== Lipid changes in mouse bone marrow-derived macrophages after 24 h of TLR7 stimulation ==

Macrophages differentiated from C57BL/6J mouse bone marrow were treated for 24 h with a TLR7 ligand and compared with macrophages given only a medium change. TLR7 sits in endosomes, recognises single-stranded RNA and signals through MyD88. Lipids were quantified per cell by targeted direct-infusion mass spectrometry.

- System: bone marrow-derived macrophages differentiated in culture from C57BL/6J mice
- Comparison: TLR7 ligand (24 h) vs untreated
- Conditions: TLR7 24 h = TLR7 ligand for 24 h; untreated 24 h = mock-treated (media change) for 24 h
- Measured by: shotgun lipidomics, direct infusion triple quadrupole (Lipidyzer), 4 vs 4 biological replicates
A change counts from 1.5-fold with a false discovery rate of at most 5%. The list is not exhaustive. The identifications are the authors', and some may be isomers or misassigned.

Of 584 compounds compared, 278 were higher and 4 lower in “TLR7 24 h” than in “untreated 24 h”.

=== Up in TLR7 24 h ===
- HexCer with a 26:0 acyl chain | 5.1x
- HexCer 18:1;O2/16:0 | 5x
- Cer 18:1;O2/26:1 | 4.9x
- HexCer with a 26:1 acyl chain | 4.8x
- DG 16:0_16:0 | 4.1x
- Hex2Cer 16:0 | 4.1x
- PE 16:0/14:1 | 3.7x
- PC 16:0/14:1 | 3.6x
- Cer 18:1;O2/16:0 | 3.5x
- TG 16:0_28:0 | 3.5x
- CE 14:0 | 3.5x
- DG 14:0_16:0 | 3.5x
- TG 16:0_40:1 | 3.4x
- PE 16:0/14:0 | 3.3x
- TG 16:0_30:1 | 3.2x
- PE 16:0/16:1 | 3.2x
- PC 16:0/12:0 | 3.2x
- PE 18:0/14:1 | 3.1x
- TG 16:0_30:0 | 3.1x
- DG 16:1_18:0 | 3.1x
- TG 16:0_32:2 | 3x
- Cer 18:0;O2/16:0 | 3x
- TG 16:0_32:0 | 3x
- DG 16:0_16:1 | 2.9x
- HexCer with a 24:1 acyl chain | 2.9x
- PE 16:0/20:5 | 2.9x
- TG 14:0_32:0 | 2.9x
- TG 14:0_30:0 | 2.9x
- PE O-16:0/16:0 | 2.9x
- PE 14:0/16:1 | 2.9x
- TG 14:0_32:1 | 2.8x
- PE O-16:0/16:1 | 2.8x
- TG 16:1_30:0 | 2.8x
- HexCer with a 24:0 acyl chain | 2.8x
- PE 16:0/20:4 | 2.7x
- TG 16:0_32:1 | 2.7x
- PE 16:0/16:0 | 2.7x
- LPE 16:0 | 2.7x
- Hex2Cer 24:0 | 2.7x
- CE 18:1 | 2.7x
- TG 16:1_30:1 | 2.6x
- TG 16:1_32:0 | 2.6x
- PE 14:0/20:4 | 2.6x
- PE P-16:0/16:1 | 2.6x
- TG 16:1_32:1 | 2.6x
- CE 16:0 | 2.6x
- LPE 17:0 | 2.6x
- CE 18:0 | 2.5x
- PE 17:0/16:1 | 2.5x
- Cer 18:1;O2/14:0 | 2.5x
- PE 16:0/18:3 | 2.5x
- PE 16:0/18:2 | 2.5x
- PE 14:0/18:2 | 2.5x
- PC 18:1/14:1 | 2.5x
- TG 15:0_32:0 | 2.5x
- PE 18:0/16:1 | 2.5x
- TG 20:0_32:0 | 2.4x
- TG 14:0_31:0 | 2.4x
- PC 18:0/14:1 | 2.4x
- CE 18:2 | 2.4x
- TG 16:0_31:0 | 2.4x
- DG 16:1_16:1 | 2.4x
- TG 16:0_31:1 | 2.4x
- PE 16:0/15:0 | 2.4x
- CE 20:1 | 2.4x
- PC 12:0/18:1 | 2.4x
- PE 17:0/18:2 | 2.4x
- CE 20:0 | 2.4x
- CE 16:1 | 2.3x
- PC 16:0/16:1 | 2.3x
- PE 16:0/22:5 | 2.3x
- PE O-18:0/16:1 | 2.3x
- CE 20:4 | 2.3x
- PE 14:0/22:5 | 2.3x
- CE 20:3 | 2.3x
- PE 15:0/16:1 | 2.3x
- CE 15:0 | 2.3x
- Cer 18:1;O2/24:0 | 2.3x
- CE 22:6 | 2.3x
- TG 16:0_29:0 | 2.3x
- TG 18:1_30:1 | 2.3x
- PC 18:0/12:0 | 2.2x
- PE P-16:0/18:2 | 2.2x
- DG 16:0_18:1 | 2.2x
- PC 17:0/16:1 | 2.2x
- PC 15:0/16:1 | 2.2x
- PE 16:0/22:4 | 2.2x
- PE P-14:0/18:0 | 2.2x
- TG 16:0_38:0 | 2.2x
- DG 16:0_18:0 | 2.2x
- LPE 18:0 | 2.1x
- PE 18:0/20:5 | 2.1x
- TG 15:0_32:1 | 2.1x
- CE 22:5 | 2.1x
- PC 14:0/14:0 | 2.1x
- PE 18:1/16:1 | 2.1x
- PE 14:0/18:1 | 2.1x
- CE 17:0 | 2.1x
- PE 15:0/22:5 | 2.1x
- PE P-14:0/18:1 | 2.1x
- PE 18:0/14:0 | 2.1x
- TG 18:1_40:1 | 2.1x
- PE 18:0/18:2 | 2.1x
- PE 17:0/22:4 | 2.1x
- DG 16:1_18:1 | 2.1x
- PC 16:0/16:0 | 2.1x
- TG 20:0_32:1 | 2.1x
- PE 18:1/20:5 | 2.1x
- PE O-16:0/18:2 | 2.1x
- PE 16:0/18:1 | 2.1x
- TG 20:4_32:0 | 2.1x
- PE 18:2/14:1 | 2.1x
- TG 17:0_32:0 | 2x
- PE 17:0/20:3 | 2x
- PE P-16:0/16:0 | 2x
- PC 16:0/14:0 | 2x
- PE O-16:0/18:0 | 2x
- PE 18:1/14:1 | 2x
- Cer 18:0;O2/24:0 | 2x
- TG 16:1_31:0 | 2x
- LPE 16:1 | 2x
- PC 14:0/16:1 | 2x
- PE 17:0/22:6 | 2x
- PE 16:0/22:6 | 2x
- TG 16:0_34:3 | 2x
- CE 18:3 | 2x
- PE 18:0/16:0 | 2x
- PE O-18:0/18:2 | 2x
- PE 14:0/22:4 | 2x
- TG 16:0_34:2 | 2x
- PE 16:0/17:0 | 2x
- TG 15:0_30:0 | 2x
- TG 14:0_34:2 | 2x
- TG 18:1_32:2 | 2x
- TG 16:1_34:2 | 2x
- PE 18:0/22:5 | 1.9x
- HexCer with a 22:1 acyl chain | 1.9x
- PC 16:0/22:4 | 1.9x
- TG 18:1_28:0 | 1.9x
- TG 18:0_32:2 | 1.9x
- TG 14:0_34:0 | 1.9x
- DG 16:0_18:2 | 1.9x
- DG 18:1_22:4 | 1.9x
- DG 14:0_16:1 | 1.9x
- PE 17:0/18:1 | 1.9x
- PC 16:0/18:2 | 1.9x
- PE P-16:0/18:0 | 1.9x
- PE P-18:0/16:1 | 1.9x
- DG 14:0_18:1 | 1.9x
- PE 17:0/20:4 | 1.9x
- TG 18:0_30:0 | 1.9x
- TG 16:0_34:0 | 1.9x
- PE O-16:0/18:1 | 1.9x
- PC 20:0/16:1 | 1.9x
- TG 20:4_32:1 | 1.8x
- PE 18:0/17:0 | 1.8x
- PE P-18:1/18:2 | 1.8x
- PE 18:1/18:3 | 1.8x
- PE 18:0/18:3 | 1.8x
- PE P-16:0/18:1 | 1.8x
- DG 18:0_18:1 | 1.8x
- TG 16:0_33:0 | 1.8x
- TG 16:0_33:2 | 1.8x
- PE 18:1/18:2 | 1.8x
- PE 18:2/20:4 | 1.8x
- PE P-16:1/18:1 | 1.8x
- TG 14:0_34:1 | 1.8x
- PE 18:0/22:4 | 1.8x
- HexCer with a 22:0 acyl chain | 1.8x
- TG 12:0_32:1 | 1.8x
- PE 18:2/22:5 | 1.8x
- TG 16:0_34:1 | 1.8x
- TG 18:0_32:0 | 1.8x
- PE P-18:0/18:2 | 1.8x
- TG 18:1_30:0 | 1.8x
- TG 16:1_31:1 | 1.8x
- PE 17:0/22:5 | 1.8x
- PC 16:0/18:3 | 1.8x
- PE 18:0/15:0 | 1.8x
- PE 16:0/22:1 | 1.8x
- PE 16:0/20:3 | 1.8x
- TG 16:0_40:2 | 1.8x
- PE 18:1/20:4 | 1.8x
- PC 18:0/16:1 | 1.8x
- PC 16:0/22:5 | 1.8x
- TG 18:0_28:0 | 1.8x
- PE P-18:0/18:0 | 1.7x
- DG 18:1_22:6 | 1.7x
- TG 18:1_32:0 | 1.7x
- PC 18:1/16:1 | 1.7x
- PC 17:0/18:2 | 1.7x
- TG 20:3_32:1 | 1.7x
- TG 18:0_30:1 | 1.7x
- FA 15:0 | 1.7x
- PE P-18:1/16:1 | 1.7x
- TG 17:0_32:1 | 1.7x
- PC 15:0/18:2 | 1.7x
- TG 15:0_34:0 | 1.7x
- PE 18:0/20:4 | 1.7x
- PE 18:2/16:1 | 1.7x
- PC 16:0/18:1 | 1.7x
- TG 20:0_34:2 | 1.7x
- PE O-18:0/18:1 | 1.7x
- TG 15:0_34:1 | 1.7x
- PE P-18:0/20:5 | 1.7x
- PE 18:0/18:1 | 1.7x
- DG 16:0_20:4 | 1.7x
- TG 18:1_32:1 | 1.7x
- PC 18:2/16:1 | 1.7x
- TG 15:0_34:2 | 1.7x
- TG 16:1_34:1 | 1.7x
- TG 14:0_33:0 | 1.7x
- TG 16:0_33:1 | 1.7x
- PE P-18:2/20:4 | 1.7x
- TG 16:0_36:4 | 1.7x
- TG 14:1_34:0 | 1.7x
- Cer 18:1;O2/24:1 | 1.7x
- PE 18:1/22:5 | 1.7x
- DG 16:0_22:6 | 1.6x
- PE 16:0/22:2 | 1.6x
- TG 18:0_31:0 | 1.6x
- DG 18:0_22:6 | 1.6x
- LPE 18:2 | 1.6x
- TG 14:0_33:1 | 1.6x
- HexCer 18:1;O2/18:0 | 1.6x
- PC 16:0/22:6 | 1.6x
- Cer 18:1;O2/22:1 | 1.6x
- TG 18:2_32:0 | 1.6x
- PE 15:0/18:1 | 1.6x
- PC 17:0/18:1 | 1.6x
- PE P-16:0/18:3 | 1.6x
- PE O-16:0/20:4 | 1.6x
- PC 16:0/18:0 | 1.6x
- PE P-16:0/20:5 | 1.6x
- PE O-18:0/18:0 | 1.6x
- PC 16:0/20:5 | 1.6x
- TG 18:1_29:0 | 1.6x
- PE 18:0/22:6 | 1.6x
- PE 16:0/20:1 | 1.6x
- LPC 16:0 | 1.6x
- PC 16:0/22:1 | 1.6x
- DG 20:0_20:0 | 1.6x
- PC 15:0/20:4 | 1.6x
- PE 18:0/18:0 | 1.6x
- LPE 18:1 | 1.6x
- PE P-18:1/18:3 | 1.6x
- TG 20:3_32:0 | 1.6x
- SM 18:1;O2/26:0 | 1.6x
- PE 16:0/20:2 | 1.6x
- PE 18:1/22:4 | 1.6x
- TG 18:1_31:0 | 1.6x
- TG 16:1_34:0 | 1.6x
- PE O-18:0/20:5 | 1.6x
- TG 18:0_32:1 | 1.6x
- TG 18:2_32:1 | 1.6x
- TG 17:0_30:0 | 1.6x
- PE P-18:2/18:2 | 1.6x
- PE P-18:1/20:5 | 1.6x
- CE 20:5 | 1.6x
- PE P-16:0/20:4 | 1.6x
- TG 20:1_32:0 | 1.6x
- PC 14:0/18:1 | 1.6x
- PE 18:2/20:1 | 1.5x
- PC 14:0/18:2 | 1.5x
- SM 18:1;O2/14:0 | 1.5x
- HexCer 18:1;O2/18:1 | 1.5x
- PE P-18:1/22:5 | 1.5x
- TG 20:1_30:0 | 1.5x
- PE O-18:0/20:4 | 1.5x
- SM 18:1;O2/26:1 | 1.5x
- TG 18:1_31:1 | 1.5x
- PE 18:2/18:2 | 1.5x
- SM 18:1;O2/16:0 | 1.5x
- PE P-18:0/18:1 | 1.5x
- PE P-18:1/20:4 | 1.5x

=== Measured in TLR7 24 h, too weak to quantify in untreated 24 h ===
- PE 15:0/20:4 | 4/4 replicates
- PE P-18:2/22:6 | 4/4 replicates
- HexCer 18:1;O2/14:0 | 4/4 replicates

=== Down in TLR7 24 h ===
- TG 20:5_36:2 | 1.9x
- TG 18:1_38:3 | 1.7x
- TG 18:1_38:4 | 1.6x
- TG 18:0_38:3 | 1.5x

Hexosylceramides, ceramides, diacylglycerols and triacylglycerols rise most, with many of the diacylglycerols and triacylglycerols carrying saturated 14:0 or 16:0 chains. A few triacylglycerols carrying long polyunsaturated chains fall.